Large ribosomal subunit protein P2 (RPLP2) in Homo sapiens (entries 1 to 277 of 1385)

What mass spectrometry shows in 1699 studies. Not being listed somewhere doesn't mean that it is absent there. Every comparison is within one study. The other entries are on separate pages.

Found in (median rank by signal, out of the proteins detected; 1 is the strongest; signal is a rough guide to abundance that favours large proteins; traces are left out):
• NLF cells	#14 of 3600 (1 study)
• telencephalic organoids	#19 of 5900 (1 study)
• Flp-In 293 cells	#27 of 7700 (1 study)
• endothelial colony forming cells	#31 of 8300 (1 study)
• cultured breast cell line	#30 of 6900 (1 study)
• SupT1 cells	#19 of 2300 (1 study)
• lymphoma cell lines	#38 of 9100 (1 study)
• HGEK-16 gingival keratinocytes (Homo sapiens with Aggregatibacter aphrophilus with Aggregatibacter actinomycetemcomitans)	#23 of 3300 (1 study)
• SK-N-BE(2)-C cells	#28 of 4700 (1 study)
• blastocyst	#31 of 5800 (1 study)
• adipose-derived stem cells	#23 of 3100 (1 study)
• Huh7 xenograft tumor (Homo sapiens with Mus musculus)	#28 of 4400 (1 study)
• HEK293 Flp-In cells	#39 of 8400 (1 study)
• Mast97 cells	#41 of 8700 (1 study)
• HGEK-16 gingival keratinocytes (Homo sapiens with Aggregatibacter aphrophilus)	#26 of 3300 (1 study)
• 1321N1 cells	#47 of 11000 (1 study)
• HGEK-16 gingival keratinocytes (Homo sapiens with Aggregatibacter actinomycetemcomitans)	#27 of 3300 (1 study)
• HGEK-16 gingival keratinocytes	#27 of 3100 (1 study)
• NBL-S cells	#31 of 3900 (1 study)
• OMM2.5 cells	#29 of 3400 (1 study)
• EA.hy926 cells	#44 of 7900 (2 studies, 26 to 63)
• SW1990 cells	#43 of 7000 (1 study)
• HCC1937 cells	#33 of 4100 (1 study)
• SCaBER cells	#40 of 5400 (1 study)
• lung microvascular endothelial cells	#37 of 4600 (1 study)
• SK-BR-3 cells	#41 of 5600 (3 studies, 22 to 550)
• NT2 cells	#46 of 6100 (2 studies, 20 to 72)
• HEK293A cells	#41 of 4400 (1 study)
• HEK293T cells (Homo sapiens with Severe acute respiratory syndrome coronavirus 2)	#45 of 5200 (1 study)
• cholangiocytes	#55 of 7500 (1 study)
• iPSC-derived cardiomyocyte differentiation culture	#42 of 4400 (1 study)
• NT2-D1 cells	#45 of 4800 (1 study)
• MAST109 cells	#61 of 8700 (1 study)
• KCNR cells	#61 of 8700 (1 study)
• double-positive cells	#50 of 5800 (1 study)
• Panc 10.05 cells	#49 of 5500 (1 study)
• 143B cells	#45 of 4500 (1 study)
• neurons	#51 of 5800 (1 study)
• skin organoid epidermis	#58 of 7100 (1 study)
• A375R cells	#52 of 5600 (1 study)
• A1847 cells	#46 of 4400 (1 study)
• hTERT RPE-1 cells	#59 of 7100 (3 studies, 40 to 390)
• QBI-293 cells	#60 of 7000 (1 study)
• H460 cells	#50 of 4800 (2 studies, 38 to 62)
• HT-29 cells	#62 of 7100 (6 studies, 39 to 1300)
• LP-1 cells	#67 of 8100 (1 study)
• H4 cells	#54 of 5100 (1 study)
• Merkel cell carcinoma xenograft tumor (Homo sapiens with Mus musculus)	#79 of 11000 (1 study)
• RCC4 cells	#61 of 6300 (1 study)
• A549-ACE2 cells (Homo sapiens with Severe acute respiratory syndrome-related coronavirus)	#59 of 5700 (1 study)
• OPM-2 cells	#71 of 8100 (1 study)
• inner foreskin	#19 of 580 (1 study)
• Huh7 cells (Homo sapiens with Poliovirus)	#34 of 1800 (1 study)
• HCT-15 cells	#62 of 5900 (2 studies, 34 to 90)
• aortic smooth muscle cells	#59 of 5300 (1 study)
• leukemic stem/progenitor cells	#72 of 7800 (1 study)
• OVCAR-3 cells	#71 of 7300 (3 studies, 26 to 230)
• HUVEC-CS cells	#64 of 5900 (1 study)
• SK-MEL-239 cells	#57 of 4700 (1 study)
• MDA-MB-415 cells	#54 of 4000 (1 study)
• outer foreskin	#21 of 600 (1 study)
• A2780 cells	#67 of 6100 (4 studies, 49 to 430)
• olfactory neuroepithelial cells	#47 of 2900 (1 study)
• jejunal enteroids	#72 of 6700 (1 study)
• IMR-90 cells	#76 of 7500 (1 study)
• iPSC-derived midbrain progenitor cells	#72 of 6700 (1 study)
• bone marrow mesenchymal progenitor cells	#52 of 3500 (1 study)
• trophectoderm stem cells	#49 of 3000 (1 study)
• dental pulp stem cells	#59 of 4400 (1 study)
• SUM159PT cells	#68 of 5600 (6 studies, 23 to 420)
• hESC-derived organoids	#79 of 7200 (1 study)
• mobilized peripheral blood CD34+ cells	#88 of 8300 (1 study)
• amniotic fluid cells	#51 of 2700 (1 study)
• bone marrow reticulocytes	#41 of 1700 (1 study)
• KGN cells	#63 of 4100 (3 studies, 45 to 170)
• NCI-H23 cells	#76 of 5400 (2 studies, 50 to 100)
• 451Lu cells	#65 of 4000 (1 study)
• endometrium	#65 of 4000 (1 study)
• MV4-11 cells	#82 of 6300 (6 studies, 40 to 160)
• lentoid bodies	#97 of 8700 (1 study)
• Huh7 cells (Homo sapiens with Zika virus)	#45 of 1800 (1 study)
• H1299 cells	#91 of 7300 (3 studies, 75 to 1400)
• AGS cells	#78 of 5300 (3 studies, 72 to 82)
• H1975 cells	#59 of 3000 (1 study)
• ACH-3P cells	#55 of 2600 (1 study)
• HCT116 cells	#79 of 5300 (33 studies, middle half 60 to 140)
• iPSC-derived dopaminergic neurons	#100 of 8800 (1 study)
• HBEC3-KT cells	#76 of 4600 (1 study)
• HEL cells	#83 of 5500 (1 study)
• BT40 cells	#77 of 4600 (1 study)
• MDA-MB-436 cells	#46 of 1600 (1 study)
• BLM cells	#100 of 7700 (1 study)
• IMR-32 cells	#65 of 3200 (1 study)
• SW1463 cells	#110 of 8600 (1 study)
• BEAS-2B cells	#59 of 2500 (3 studies, 25 to 82)
• neural stem cells	#110 of 8400 (2 studies)
• iPSC-derived neural stem cells	#46 of 1500 (1 study)
• colon organoids	#84 of 4800 (2 studies, 48 to 120)
• exocrine pancreas	#93 of 5800 (2 studies, 43 to 140)
• EBC-1 cells	#86 of 5000 (2 studies, 57 to 120)
• PANC-1 cells	#76 of 3800 (8 studies, middle half 51 to 160)
• mature monocyte-derived dendritic cells	#77 of 3800 (1 study)
• epidermis of skin equivalent	#76 of 3700 (1 study)
• T-REx-293 cells	#110 of 7100 (2 studies, 75 to 140)
• MM.1S cells	#95 of 5600 (8 studies, middle half 62 to 270)
• OCI-AML2 cells	#92 of 5200 (2 studies, 57 to 130)
• HD-MB03 cells	#84 of 4300 (2 studies, 47 to 120)
• mature monocyte-derived dendritic cells (Homo sapiens with human herpesvirus 1)	#79 of 3800 (1 study)
• Ramos cells	#87 of 4500 (5 studies, 29 to 350)
• Expi293F cells	#76 of 3400 (1 study)
• LS180 cells	#140 of 11000 (1 study)
• A549-ACE2 cells (Homo sapiens with Severe acute respiratory syndrome coronavirus 2)	#99 of 5700 (3 studies, 49 to 2300)
• cancer cell lines	#110 of 6900 (2 studies, 84 to 140)
• brain endothelial cells	#120 of 8500 (1 study)
• JSQ-3 cells	#76 of 3300 (1 study)
• head and neck squamous cell carcinoma tumor	#130 of 9200 (1 study)
• Huh7 cells (Homo sapiens with Dengue virus)	#58 of 1800 (1 study)
• A549-ACE2 cells	#100 of 5700 (3 studies, 53 to 2500)
• MCF10A cells	#80 of 3400 (11 studies, middle half 64 to 160)
• HPDE cells	#69 of 2500 (1 study)
• gastric cancer cell lines	#120 of 7500 (1 study)
• lung endothelial cells	#130 of 8500 (1 study)
• AC16 cells	#110 of 6500 (2 studies, 72 to 150)
• HPAC cells	#91 of 4300 (2 studies, 84 to 98)
• SW48 cells	#81 of 3400 (1 study)
• synovial fibroblasts	#65 of 2200 (3 studies, 26 to 490)
• BJ-5ta cells	#110 of 6400 (1 study)
• SK-N-SH cells (Homo sapiens with Japanese encephalitis virus)	#79 of 3200 (1 study)
• SK-OV-3 cells	#84 of 3400 (6 studies, 32 to 670)
• HEK293 cells	#110 of 5400 (53 studies, middle half 63 to 190)
• ECRF24 cells	#83 of 3300 (1 study)
• ACHN cells	#85 of 3400 (1 study)
• SK-MEL-147 cells	#130 of 8000 (1 study)
• alveolar type 2 epithelial cells	#75 of 2600 (1 study)
• kidney endothelial cells	#140 of 8500 (1 study)
• cardiac endothelial cells	#140 of 8400 (1 study)
• patient-derived glioblastoma cells	#95 of 4100 (1 study)
• intestinal organoid monolayers (Homo sapiens with microbial community)	#120 of 6300 (1 study)
• PLB-985 cells	#120 of 5900 (1 study)
• HepG2 cells	#110 of 5700 (22 studies, middle half 69 to 350)
• WM239A cells	#130 of 7200 (1 study)
• monocyte-derived mature dendritic cells (Homo sapiens with Human alphaherpesvirus 1)	#96 of 3900 (1 study)
• OCI-AML5 cells	#120 of 5900 (1 study)
• monocyte-derived mature dendritic cells	#96 of 3900 (1 study)
• A431 cells	#120 of 6200 (4 studies, 81 to 240)
• Jurkat cells	#120 of 5600 (19 studies, middle half 72 to 150)
• mature monocyte-derived dendritic cells (Homo sapiens with human herpesvirus 2)	#96 of 3800 (1 study)
• HEK293T cells	#110 of 4900 (49 studies, middle half 62 to 240)
• Huh7 cells	#130 of 6900 (13 studies, middle half 51 to 240)
• 293T cells	#110 of 5400 (2 studies, 71 to 160)
• MOLM-13 cells	#110 of 4800 (4 studies, 10 to 180)
• SK-N-SH cells (Homo sapiens with West Nile virus)	#89 of 3200 (1 study)
• SCC-25 cells	#90 of 3300 (1 study)
• SUIT-2 cells	#79 of 2500 (1 study)
• HFF-1 cells	#110 of 4700 (4 studies, 34 to 220)
• D283 Med cells	#160 of 9600 (1 study)
• liver endothelial cells	#150 of 8400 (1 study)
• SU.86.86 cells	#140 of 7900 (1 study)
• CuFi-5 cells	#97 of 3700 (1 study)
• K562 cells	#120 of 5900 (24 studies, middle half 57 to 360)
• BE(2)-C cells	#120 of 5400 (2 studies, 74 to 160)
• EGI-1 cells	#120 of 5800 (1 study)
• A431/CCKBR cells	#96 of 3500 (1 study)
• blood outgrowth endothelial cells	#150 of 8300 (1 study)
• monocyte-derived mature dendritic cells (Homo sapiens with Human alphaherpesvirus 2)	#100 of 3900 (1 study)
• hepatic stellate cells	#130 of 6400 (1 study)
• peripheral blood leukemia cells	#120 of 5600 (3 studies, 120 to 130)
• LM3 cells	#120 of 5300 (1 study)
• WPMY-1 cells	#90 of 3100 (1 study)
• iPSC-derived midbrain dopaminergic neurons	#130 of 6800 (2 studies, 120 to 150)
• HMC3 cells	#150 of 8100 (2 studies, 110 to 180)
• peripheral blood AML blasts	#120 of 5500 (1 study)
• MIA PaCa-2 cells	#120 of 5200 (12 studies, middle half 63 to 250)
• Huh-7 Lunet cells	#87 of 2700 (1 study)
• U-87 MG cells	#140 of 7400 (3 studies, 50 to 150)
• pheochromocytoma cells	#100 of 3600 (1 study)
• stratum corneum	#100 of 3500 (1 study)
• adipose-derived mesenchymal stromal cells	#13 of 57 (1 study)
• Mono-Mac-6 cells	#130 of 6000 (1 study)
• CD34+ bone marrow cells	#110 of 4100 (1 study)
• SK-N-SH cells	#100 of 3300 (1 study)
• HSC-6 cells	#99 of 3200 (1 study)
• HFF-1 cells (Homo sapiens with Monkeypox virus)	#96 of 3000 (1 study)
• brain microvascular endothelial cells	#120 of 4900 (5 studies, 65 to 160)
• KG-1 cells	#140 of 6000 (1 study)
• jejunal enterocytes	#140 of 6200 (1 study)
• circulating osteoprogenitor cells	#94 of 2900 (1 study)
• H441 cells	#150 of 7600 (3 studies, 140 to 230)
• 22Rv1 cells	#130 of 5100 (9 studies, middle half 80 to 230)
• OCI cells	#95 of 2900 (1 study)
• frontal lobe	#97 of 3000 (1 study)
• Caki-1 cells	#84 of 2200 (3 studies, 71 to 100)
• prostate cancer cells	#120 of 4500 (4 studies, 63 to 170)
• liver sinusoidal endothelial cells	#150 of 6800 (1 study)
• colon cancer cells	#140 of 6100 (1 study)
• granulosa cells	#120 of 4000 (4 studies, 49 to 280)
• EOL-1 cells	#140 of 5900 (1 study)
• SQ20B cells	#100 of 3200 (1 study)
• KG-1a cells	#140 of 6000 (1 study)
• iPSC-derived cardiac cells	#150 of 6800 (1 study)
• HL-60 cells	#130 of 4600 (6 studies, 9 to 730)
• articular chondrocytes	#120 of 4000 (2 studies, 100 to 130)
• gingival fibroblasts (Homo sapiens with Human alphaherpesvirus 1)	#130 of 5200 (1 study)
• LGG275 astrocytoma cells	#140 of 5300 (1 study)
• umbilical vein endothelial cells	#120 of 4100 (6 studies, 25 to 190)
• CD4+ T cells	#97 of 2700 (5 studies, 54 to 1200)
• transplanted colon organoids	#130 of 4700 (1 study)
• esophageal epithelium	#94 of 2500 (1 study)
• jejunal mucosa	#150 of 6400 (1 study)
• BJ fibroblasts	#94 of 2500 (1 study)
• U251 cells	#140 of 5400 (3 studies, 64 to 190)
• MEG-01 cells	#160 of 7300 (2 studies, 110 to 210)
• ML-2 cells	#140 of 5800 (1 study)
• HK-2 cells	#130 of 4600 (2 studies, 23 to 230)
• Ewing sarcoma cells	#160 of 7300 (1 study)
• SIG-M5 cells	#150 of 5800 (1 study)
• intrahepatic cholangiocarcinoma cell lines	#99 of 2700 (1 study)
• NB4 cells	#140 of 4900 (2 studies, 120 to 150)
• OCI-AML3 cells	#130 of 4300 (3 studies, 61 to 170)
• SKM-1 cells	#150 of 6000 (1 study)
• ERα-CALUX cells	#140 of 4700 (1 study)
• QH cells	#120 of 3500 (1 study)
• GAMG cells	#170 of 7000 (2 studies, 150 to 180)
• iPSC-derived neural stem cells (Homo sapiens with Dengue virus)	#77 of 1500 (1 study)
• 786-O cells	#87 of 1900 (2 studies, 61 to 110)
• coronary artery endothelial cells	#120 of 3900 (4 studies, 23 to 490)
• HUVEC	#160 of 6000 (7 studies, 28 to 740)
• DLD-1 cells	#120 of 3800 (9 studies, middle half 56 to 140)
• C3A cells	#120 of 3400 (1 study)
• THP-1 cells (Homo sapiens with Mycobacterium marinum)	#110 of 3100 (1 study)
• microglia	#170 of 7200 (1 study)
• menstrual blood-derived mesenchymal stem cells	#72 of 1300 (1 study)
• C1R cells	#96 of 2200 (1 study)
• MCF7 cells	#130 of 4100 (38 studies, middle half 78 to 230)
• SK-HEP-1 cells	#120 of 3600 (1 study)
• PL-21 cells	#160 of 5700 (1 study)
• UT-7 cells	#160 of 5900 (1 study)
• SKOV3-IP1 cells	#160 of 6300 (1 study)
• 293T cells (Homo sapiens with Severe acute respiratory syndrome coronavirus 2)	#180 of 7600 (1 study)
• KYSE-270 cells	#190 of 8300 (1 study)
• mammary xenograft tumor (Homo sapiens with Mus musculus)	#190 of 8100 (1 study)
• RPMI-8226 cells	#140 of 4900 (3 studies, 72 to 340)
• LNCaP AI cells	#170 of 6700 (1 study)
• HaCaT cells	#98 of 2200 (10 studies, middle half 64 to 170)
• SeAx cells	#120 of 3500 (1 study)
• reticulocytes	#72 of 1200 (1 study)
• activated CD4+ T cells	#120 of 3400 (1 study)
• germinal vesicle oocytes	#160 of 6000 (1 study)
• U-937 cells	#150 of 4900 (7 studies, 12 to 320)
• bone marrow leukemic blasts	#100 of 2200 (1 study)
• HFF-1 cells (Homo sapiens with Human betaherpesvirus 5)	#150 of 5100 (1 study)
• RKO cells	#160 of 5200 (9 studies, middle half 120 to 1100)
• SK-N-BE(2) cells	#170 of 6600 (2 studies, 94 to 260)
• placenta	#86 of 1600 (3 studies, 63 to 95)
• PC-3 cells	#180 of 6600 (8 studies, middle half 140 to 200)
• iPSC-derived podocytes	#130 of 3400 (1 study)
• CD8+ T cells	#100 of 2400 (4 studies, 90 to 830)
• PL45 cells	#110 of 2500 (1 study)
• neuroepithelial stem cells	#120 of 3200 (1 study)
• SH-SY5Y cells	#180 of 7100 (16 studies, middle half 58 to 400)
• OMM2.3 cells	#130 of 3300 (1 study)
• OE33 cells	#150 of 4600 (2 studies, 93 to 200)
• iPSC-derived neural stem cells (Homo sapiens with Zika virus)	#85 of 1500 (1 study)
• SD-1 cells	#170 of 5700 (1 study)
• RS4;11 cells	#170 of 5800 (1 study)
• glioblastoma tumor	#120 of 3100 (1 study)
• SW480 cells	#180 of 6500 (9 studies, middle half 82 to 300)
• CFPAC-1 cells	#110 of 2300 (1 study)
• Capan-2 cells	#140 of 3700 (2 studies, 87 to 180)
• induced regulatory T cells	#130 of 3500 (1 study)
• HPAF-II cells	#140 of 3800 (2 studies, 97 to 180)
• HMEC-1 cells	#130 of 3300 (1 study)
• VCaP cells	#180 of 6300 (2 studies, 40 to 320)
• VL-17A cells	#180 of 6100 (1 study)
• NCI-H1650 cells	#130 of 3300 (1 study)
• Kasumi-1 cells	#150 of 4500 (3 studies, 38 to 220)
• epithelial cells	#120 of 2900 (1 study)